Lipids of the outer cell layer of HCT 116 spheroids compared with 2D monolayer culture, negative ion mode

HCT 116 human colon carcinoma cells were cultured as monolayers or as 14-day multicellular spheroids. Serial trypsinization of the spheroids releases the outer, proliferating cell layer first. That layer is compared here with monolayer cells by reversed-phase LC-MS in negative ion mode, which captures acidic phospholipids, fatty acids, ceramides and sulfatides.

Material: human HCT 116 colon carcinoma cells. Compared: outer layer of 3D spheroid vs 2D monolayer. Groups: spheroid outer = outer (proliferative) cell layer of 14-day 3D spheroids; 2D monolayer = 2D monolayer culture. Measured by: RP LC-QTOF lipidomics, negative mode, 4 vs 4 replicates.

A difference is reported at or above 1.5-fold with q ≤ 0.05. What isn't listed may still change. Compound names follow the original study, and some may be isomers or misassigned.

Of 138 compounds compared, 66 were higher and 4 lower in “spheroid outer” than in “2D monolayer”.

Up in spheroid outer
{"compound": "SHexCer 34:0;2O", "fold": "13x", "same direction in": "4/4"}
{"compound": "PE O-16:1_20:0", "fold": "11x", "same direction in": "4/4"}
{"compound": "PG 18:0_20:4", "fold": "7.7x", "same direction in": "4/4"}
{"compound": "PG 16:1_18:2", "fold": "7.3x", "same direction in": "4/4"}
{"compound": "PE O-14:1_20:4", "fold": "6.6x", "same direction in": "4/4"}
{"compound": "HexCer 21:0;2O/21:0;O", "fold": "6.2x", "same direction in": "4/4"}
{"compound": "LPS 18:0", "fold": "5.7x", "same direction in": "4/4"}
{"compound": "Cer 18:1;O2/20:0", "fold": "5.4x", "same direction in": "4/4"}
{"compound": "LPE 15:0", "fold": "5.2x", "same direction in": "4/4"}
{"compound": "SHexCer 42:1;3O", "fold": "4.6x", "same direction in": "4/4"}
{"compound": "PE 16:1_19:1", "fold": "3.9x", "same direction in": "4/4"}
{"compound": "LPE 16:0", "fold": "3.8x", "same direction in": "4/4"}
{"compound": "Cer 18:1;O2/18:0", "fold": "3.8x", "same direction in": "4/4"}
{"compound": "FA 24:0", "fold": "3.6x", "same direction in": "4/4"}
{"compound": "PE O-24:2_20:4", "fold": "3.6x", "same direction in": "4/4"}
{"compound": "PE O-22:2_20:4", "fold": "3.5x", "same direction in": "4/4"}
{"compound": "LPE 20:4", "fold": "3.4x", "same direction in": "4/4"}
{"compound": "LPE 18:2", "fold": "3.4x", "same direction in": "4/4"}
{"compound": "PE O-16:1_14:0", "fold": "3.3x", "same direction in": "4/4"}
{"compound": "Cer 18:0;O2/24:0", "fold": "3.2x", "same direction in": "4/4"}
{"compound": "SHexCer 32:1;2O", "fold": "3x", "same direction in": "4/4"}
{"compound": "LPE 22:4", "fold": "2.9x", "same direction in": "4/4"}
{"compound": "PE O-24:2_18:1", "fold": "2.9x", "same direction in": "4/4"}
{"compound": "LPE 16:1", "fold": "2.9x", "same direction in": "4/4"}
{"compound": "Cer 18:0;2O/26:1", "fold": "2.8x", "same direction in": "4/4"}
{"compound": "PE O-20:1_20:4", "fold": "2.8x", "same direction in": "4/4"}
{"compound": "PE 18:0_20:1", "fold": "2.7x", "same direction in": "4/4"}
{"compound": "FA 20:5", "fold": "2.6x", "same direction in": "4/4"}
{"compound": "HexCer 16:0;2O/26:0;O", "fold": "2.6x", "same direction in": "4/4"}
{"compound": "SHexCer 42:2;3O", "fold": "2.6x", "same direction in": "4/4"}
{"compound": "Cer 18:0;2O/24:1", "fold": "2.4x", "same direction in": "4/4"}
{"compound": "PE O-22:2_18:1", "fold": "2.3x", "same direction in": "4/4"}
{"compound": "PE O-18:1_16:0", "fold": "2.3x", "same direction in": "4/4"}
{"compound": "PE O-20:1_22:6", "fold": "2.2x", "same direction in": "4/4"}
{"compound": "Cer 18:1;O2/24:1", "fold": "2.2x", "same direction in": "4/4"}
{"compound": "PI 16:0_22:6", "fold": "2.2x", "same direction in": "4/4"}
{"compound": "PE 24:1_20:4", "fold": "2.1x", "same direction in": "4/4"}
{"compound": "PG 16:0_16:0", "fold": "2.1x", "same direction in": "4/4"}
{"compound": "HexCer 16:1;2O/26:0;O", "fold": "2.1x", "same direction in": "4/4"}
{"compound": "PE O-22:1_18:1", "fold": "2x", "same direction in": "4/4"}
{"compound": "PE O-18:1_22:4", "fold": "1.9x", "same direction in": "4/4"}
{"compound": "SHexCer 42:1;O2", "fold": "1.9x", "same direction in": "4/4"}
{"compound": "SHexCer 40:1;O2", "fold": "1.9x", "same direction in": "4/4"}
{"compound": "SHexCer 34:1;2O", "fold": "1.8x", "same direction in": "4/4"}
{"compound": "PE 19:0_20:4", "fold": "1.8x", "same direction in": "4/4"}
{"compound": "PE 18:0_20:3", "fold": "1.8x", "same direction in": "4/4"}
{"compound": "SHexCer 42:2;2O", "fold": "1.7x", "same direction in": "4/4"}
{"compound": "PI 18:0_22:5", "fold": "1.7x", "same direction in": "4/4"}
{"compound": "PE O-18:2_20:1", "fold": "1.7x", "same direction in": "4/4"}
{"compound": "PE 18:0_22:5", "fold": "1.7x", "same direction in": "4/4"}
{"compound": "PE O-17:1_18:1", "fold": "1.7x", "same direction in": "4/4"}
{"compound": "PI 18:0_20:5", "fold": "1.6x", "same direction in": "4/4"}
{"compound": "LPE 22:6", "fold": "1.6x", "same direction in": "4/4"}
{"compound": "PE O-18:0_20:4", "fold": "1.6x", "same direction in": "4/4"}
{"compound": "DMPE 18:0_18:1", "fold": "1.6x", "same direction in": "4/4"}
{"compound": "PE O-16:1_20:3", "fold": "1.6x", "same direction in": "4/4"}
{"compound": "PE 18:0_22:6", "fold": "1.6x", "same direction in": "4/4"}
{"compound": "PI 16:0_20:4", "fold": "1.6x", "same direction in": "4/4"}
{"compound": "FA 20:4", "fold": "1.6x", "same direction in": "4/4"}
{"compound": "PE O-17:1_22:5", "fold": "1.6x", "same direction in": "4/4"}
{"compound": "PE 18:1_20:5", "fold": "1.6x", "same direction in": "4/4"}
{"compound": "PI 18:1_18:2", "fold": "1.6x", "same direction in": "4/4"}
{"compound": "PE 18:0_22:4", "fold": "1.5x", "same direction in": "4/4"}
{"compound": "PE O-16:1_17:1", "fold": "1.5x", "same direction in": "4/4"}
{"compound": "Cer 18:2;O2/24:1", "fold": "1.5x", "same direction in": "4/4"}
{"compound": "PI 36:5", "fold": "1.5x", "same direction in": "4/4"}

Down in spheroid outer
{"name": "PG 14:0_18:1", "fold": "17x", "same direction in": "4/4"}
{"name": "PI 18:0_22:2", "fold": "1.9x", "same direction in": "4/4"}
{"name": "PI 18:0_20:2", "fold": "1.9x", "same direction in": "4/4"}
{"name": "PI 18:0_20:1", "fold": "1.6x", "same direction in": "4/4"}

Sphingolipids are prominent among the increases: several ceramides, hexosylceramides and sulfated hexosylceramides are higher in spheroid rim cells. Lysophosphatidylethanolamines and ether-linked phosphatidylethanolamines carrying arachidonate also rise, while a few phosphatidylinositols with an 18:0 chain fall modestly. Individual chain assignments within ether lipids are less certain than their summed compositions.